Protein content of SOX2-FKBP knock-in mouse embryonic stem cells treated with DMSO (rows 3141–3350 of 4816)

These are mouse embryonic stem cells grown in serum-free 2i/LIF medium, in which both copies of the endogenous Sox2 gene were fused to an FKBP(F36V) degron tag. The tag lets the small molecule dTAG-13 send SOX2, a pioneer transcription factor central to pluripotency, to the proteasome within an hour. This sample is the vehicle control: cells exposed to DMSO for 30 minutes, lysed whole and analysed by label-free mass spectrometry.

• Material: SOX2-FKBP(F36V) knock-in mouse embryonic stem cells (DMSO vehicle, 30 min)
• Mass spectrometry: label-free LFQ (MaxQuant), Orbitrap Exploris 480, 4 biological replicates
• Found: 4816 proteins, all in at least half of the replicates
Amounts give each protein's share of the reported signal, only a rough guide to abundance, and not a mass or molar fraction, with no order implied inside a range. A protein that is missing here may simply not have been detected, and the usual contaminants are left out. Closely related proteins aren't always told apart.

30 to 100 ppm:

| gene | name |
| --- | --- |
| Aars2 | Alanine--tRNA ligase, mitochondrial |
| Adat2 | tRNA-specific adenosine deaminase 2 |
| Alkbh5 | RNA demethylase ALKBH5 |
| Ankrd28 | Serine/threonine-protein phosphatase 6 regulatory ankyrin repeat subunit A |
| Araf | Serine/threonine-protein kinase A-Raf |
| Atp6v0a1 | V-type proton ATPase 116 kDa subunit a 1 |
| Basp1 | Brain acid soluble protein 1 |
| Bet1l | BET1-like protein |
| Ccdc9 | Coiled-coil domain-containing protein 9 |
| Cds2 | Phosphatidate cytidylyltransferase 2 |
| Cetn2 | Centrin-2 |
| Cetn3 | Centrin-3 |
| Chaf1a | Chromatin assembly factor 1 subunit A |
| Chmp2b | Charged multivesicular body protein 2b |
| Cmtr1 | Cap-specific mRNA (nucleoside-2'-O-)-methyltransferase 1 |
| Cog1 | Conserved oligomeric Golgi complex subunit 1 |
| Cripto | Teratocarcinoma-derived growth factor |
| Cwf19l2 | CWF19-like protein 2 |
| Dhx33 | ATP-dependent RNA helicase DHX33 |
| Dlg5 | Disks large homolog 5 |
| Gemin6 | Gem-associated protein 6 |
| Git1 | ARF GTPase-activating protein GIT1 |
| Gpatch4 | G patch domain-containing protein 4 |
| Gtf3c5 | General transcription factor 3C polypeptide 5 |
| Igfbp2 | Insulin-like growth factor-binding protein 2 |
| Ints10 | Integrator complex subunit 10 |
| Ints6 | Integrator complex subunit 6 |
| Isoc1 | Isochorismatase domain-containing protein 1 |
| Itsn2 | Intersectin-2 |
| Klf8 | Krueppel-like factor 8 |
| Med27 | Mediator of RNA polymerase II transcription subunit 27 |
| Mical1 | [F-actin]-monooxygenase MICAL1 |
| Mrpl3 | Large ribosomal subunit protein uL3m |
| Mrpl46 | Large ribosomal subunit protein mL46 |
| Mrpl9 | Large ribosomal subunit protein bL9m |
| Mrps12 | Small ribosomal subunit protein uS12m |
| Naxe | NAD(P)H-hydrate epimerase |
| Nbn | Nibrin |
| Ndc80 | Kinetochore protein NDC80 homolog |
| Nelfa | Negative elongation factor A |
| Nme4 | Nucleoside diphosphate kinase, mitochondrial |
| Nsun5 | 28S rRNA (cytosine-C(5))-methyltransferase |
| Ntmt1 | N-terminal Xaa-Pro-Lys N-methyltransferase 1 |
| Orc5 | Origin recognition complex subunit 5 |
| Paxbp1 | PAX3- and PAX7-binding protein 1 |
| Paxip1 | PAX-interacting protein 1 |
| Pcyox1l | Prenylcysteine oxidase 1-like |
| Pigk | GPI-anchor transamidase |
| Pole | DNA polymerase epsilon catalytic subunit A |
| Prkaa1 | 5'-AMP-activated protein kinase catalytic subunit alpha-1 |
| Prorsd1 | Prolyl-tRNA synthetase associated domain-containing protein 1 |
| Qtrt1 | Queuine tRNA-ribosyltransferase catalytic subunit 1 |
| Rab3gap2 | Rab3 GTPase-activating protein non-catalytic subunit |
| Rabgap1 | Rab GTPase-activating protein 1 |
| Rabggtb | Geranylgeranyl transferase type-2 subunit beta |
| Rnf10 | E3 ubiquitin-protein ligase RNF10 |
| Rngtt | mRNA-capping enzyme |
| Rock1 | Rho-associated protein kinase 1 |
| Safb2 | Scaffold attachment factor B2 |
| Scly | Selenocysteine lyase |
| Setd3 | Actin-histidine N-methyltransferase |
| Sigmar1 | Sigma non-opioid intracellular receptor 1 |
| Slc12a2 | Solute carrier family 12 member 2 |
| Smg8 | Nonsense-mediated mRNA decay factor SMG8 |
| Spart | Spartin |
| Stx4 | Syntaxin-4 |
| Tanc1 | Protein TANC1 |
| Tex30 | Testis-expressed protein 30 |
| Tma16 | Translation machinery-associated protein 16 |
| Tyw1 | S-adenosyl-L-methionine-dependent tRNA 4-demethylwyosine synthase TYW1 |
| Uri1 | Unconventional prefoldin RPB5 interactor |
| Usp8 | Ubiquitin carboxyl-terminal hydrolase 8 |
| Znf219 | Zinc finger protein 219 |

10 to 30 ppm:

| symbol | protein |
| --- | --- |
| Acadsb | Short/branched chain specific acyl-CoA dehydrogenase, mitochondrial |
| Acap2 | Arf-GAP with coiled-coil, ANK repeat and PH domain-containing protein 2 |
| Afg3l1 | Mitochondrial inner membrane m-AAA protease component AFG3L1 |
| Akt2 | RAC-beta serine/threonine-protein kinase |
| Anapc1 | Anaphase-promoting complex subunit 1 |
| Anxa1 | Annexin A1 |
| Apobec2 | C->U-editing enzyme APOBEC-2 |
| Arhgef7 | Rho guanine nucleotide exchange factor 7 |
| Atad2 | ATPase family AAA domain-containing protein 2 |
| Atg16l1 | Autophagy-related protein 16-1 |
| Atg5 | Autophagy protein 5 |
| Atp1b3 | Sodium/potassium-transporting ATPase subunit beta-3 |
| Aurkb | Aurora kinase B |
| Bcap29 | B-cell receptor-associated protein 29 |
| Blm | RecQ-like DNA helicase BLM |
| Bod1l | Biorientation of chromosomes in cell division protein 1-like 1 |
| Bola3 | BolA-like protein 3 |
| Brd9 | Bromodomain-containing protein 9 |
| Bst2 | Bone marrow stromal antigen 2 |
| Ca13 | Carbonic anhydrase 13 |
| Cadm1 | Cell adhesion molecule 1 |
| Cand2 | Cullin-associated NEDD8-dissociated protein 2 |
| Casp9 | Caspase-9 |
| Castor1/Castor2 | Cytosolic arginine sensor for mTORC1 subunit 1 |
| Ccdc22 | Coiled-coil domain-containing protein 22 |
| Cdk6 | Cyclin-dependent kinase 6 |
| Cisd2 | CDGSH iron-sulfur domain-containing protein 2 |
| Cmc2 | COX assembly mitochondrial protein 2 homolog |
| Comt | Catechol O-methyltransferase |
| Dars2 | Aspartate--tRNA ligase, mitochondrial |
| Def6 | Differentially expressed in FDCP 6 |
| Dyrk1a | Dual specificity tyrosine-phosphorylation-regulated kinase 1A |
| Ect2 | Protein ECT2 |
| Ephb3 | Ephrin type-B receptor 3 |
| Ephx1 | Epoxide hydrolase 1 |
| Ephx2 | Bifunctional epoxide hydrolase 2 |
| Epn2 | Epsin-2 |
| Esyt2 | Extended synaptotagmin-2 |
| Faim | Fas apoptotic inhibitory molecule 1 |
| Fech | Ferrochelatase, mitochondrial |
| Ggct | Gamma-glutamylcyclotransferase |
| Gmpr2 | GMP reductase 2 |
| Golga3 | Golgin subfamily A member 3 |
| Golga5 | Golgin subfamily A member 5 |
| Golph3 | Golgi phosphoprotein 3 |
| Hdhd2 | Haloacid dehalogenase-like hydrolase domain-containing protein 2 |
| Hmg20a | High mobility group protein 20A |
| Ice1 | Little elongation complex subunit 1 |
| Ikbip | Inhibitor of nuclear factor kappa-B kinase-interacting protein |
| Ints2 | Integrator complex subunit 2 |
| Ints9 | Integrator complex subunit 9 |
| Itga5 | Integrin alpha-5 |
| Kif13a | Kinesin-like protein KIF13A |
| Kifbp | KIF-binding protein |
| Klc1 | Kinesin light chain 1 |
| Knstrn | Small kinetochore-associated protein |
| Lama5 | Laminin subunit alpha-5 |
| Lamtor1 | Ragulator complex protein LAMTOR1 |
| Lemd3 | Inner nuclear membrane protein Man1 |
| Lztfl1 | Leucine zipper transcription factor-like protein 1 |
| Maco1 | Macoilin |
| Man2a1 | Alpha-mannosidase 2 |
| Mavs | Mitochondrial antiviral-signaling protein |
| Mcrs1 | Microspherule protein 1 |
| Med6 | Mediator of RNA polymerase II transcription subunit 6 |
| Mfn1 | Mitofusin-1 |
| Mia2 | Melanoma inhibitory activity protein 2 |
| Minpp1 | Multiple inositol polyphosphate phosphatase 1 |
| Mkrn2 | E3 ubiquitin-protein ligase makorin-2 |
| Mlh1 | DNA mismatch repair protein Mlh1 |
| Mlst8 | Target of rapamycin complex subunit LST8 |
| Mob4 | MOB-like protein phocein |
| Mogs | Mannosyl-oligosaccharide glucosidase |
| Mpp1 | 55 kDa erythrocyte membrane protein |
| Mrpl16 | Large ribosomal subunit protein uL16m |
| Mrps11 | Small ribosomal subunit protein uS11m |
| Mtor | Serine/threonine-protein kinase mTOR |
| N4bp1 | NEDD4-binding protein 1 |
| Natd1 | Protein NATD1 |
| Nav1 | Neuron navigator 1 |
| Ncstn | Nicastrin |
| Ndrg3 | Protein NDRG3 |
| Ndufb9 | NADH dehydrogenase [ubiquinone] 1 beta subcomplex subunit 9 |
| Nfyc | Nuclear transcription factor Y subunit gamma |
| Nom1 | Nucleolar MIF4G domain-containing protein 1 |
| Nusap1 | Nucleolar and spindle-associated protein 1 |
| Ormdl2 | ORM1-like protein 2 |
| Parvb | Beta-parvin |
| Pdcd2 | Programmed cell death protein 2 |
| Pex16 | Peroxisomal membrane protein PEX16 |
| Pex19 | Peroxisomal biogenesis factor 19 |
| Phc1 | Polyhomeotic-like protein 1 |
| Pinx1 | PIN2/TERF1-interacting telomerase inhibitor 1 |
| Plekha2 | Pleckstrin homology domain-containing family A member 2 |
| Ppm1f | Protein phosphatase 1F |
| Pus10 | tRNA pseudouridine synthase Pus10 |
| Rab3gap1 | Rab3 GTPase-activating protein catalytic subunit |
| Rabl2 | Rab-like protein 2A |
| Rimoc1 | RAB7A-interacting MON1-CCZ1 complex subunit 1 |
| Rnf20 | E3 ubiquitin-protein ligase BRE1A |
| Rpusd2 | Pseudouridylate synthase RPUSD2 |
| Rwdd4 | RWD domain-containing protein 4 |
| Sap30bp | SAP30-binding protein |
| Scaf1 | Splicing factor, arginine/serine-rich 19 |
| Sec61a2 | Protein transport protein Sec61 subunit alpha isoform 2 |
| Sh3glb2 | Endophilin-B2 |
| Smad4 | Mothers against decapentaplegic homolog 4 |
| Spns1 | Protein spinster homolog 1 |
| Sqstm1 | Sequestosome-1 |
| Ssna1 | Microtubule nucleation factor SSNA1 |
| Strn3 | Striatin-3 |
| Sugp1 | SURP and G-patch domain-containing protein 1 |
| Synj2bp | Synaptojanin-2-binding protein |
| Syvn1 | E3 ubiquitin-protein ligase synoviolin |
| Taf10 | Transcription initiation factor TFIID subunit 10 |
| Taf1a | TATA box-binding protein-associated factor RNA polymerase I subunit A |
| Tarbp2 | RISC-loading complex subunit TARBP2 |
| Tbx3 | T-box transcription factor TBX3 |
| Tcf25 | Ribosome quality control complex subunit TCF25 |
| Tert | Telomerase reverse transcriptase |
| Ticrr | Treslin |
| Timm9 | Mitochondrial import inner membrane translocase subunit Tim9 |
| Tmed5 | Transmembrane emp24 domain-containing protein 5 |
| Top2b | DNA topoisomerase 2-beta |
| Tox4 | TOX high mobility group box family member 4 |
| Trrap | Transformation/transcription domain-associated protein |
| Ube2r2 | Ubiquitin-conjugating enzyme E2 R2 |
| Ulk1 | Serine/threonine-protein kinase ULK1 |
| Usp47 | Ubiquitin carboxyl-terminal hydrolase 47 |
| Vps28 | Vacuolar protein sorting-associated protein 28 homolog |
| Washc5 | WASH complex subunit 5 |
| Wdr4 | tRNA (guanine-N(7)-)-methyltransferase non-catalytic subunit WDR4 |
| Wdr45b | WD repeat domain phosphoinositide-interacting protein 3 |
| Zcchc3 | Zinc finger CCHC domain-containing protein 3 |
| Zfp809 | Zinc finger protein 809 |
| Zng1 | Zinc-regulated GTPase metalloprotein activator 1 |
| Znrd2 | Protein ZNRD2 |